**DCPS (m7GpppX diphosphatase), Bos taurus**

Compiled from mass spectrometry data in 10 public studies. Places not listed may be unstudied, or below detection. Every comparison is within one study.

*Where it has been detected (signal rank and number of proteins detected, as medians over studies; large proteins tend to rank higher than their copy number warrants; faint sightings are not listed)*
* testis — no. 620 of 4400 (1 study)
* submandibular gland — no. 580 of 3100 (1 study)
* vitreous humor — no. 620 of 1200 (1 study)
* anterior pituitary — no. 1300 of 3800 (1 study)
* kidney — no. 1800 of 5200 (1 study)
* granulosa cells — no. 1800 of 4100 (1 study)
* corpus luteum — no. 1200 of 1700 (1 study)
* MDBK cells — no. 1700 of 3100 (1 study)
* MDBK cells (Bos taurus with Caprine alphaherpesvirus 1) — no. 1800 of 3100 (1 study)
* rumen epithelium — no. 1700 of 3000 (1 study)
* arcuate nucleus — no. 2300 of 4300 (1 study)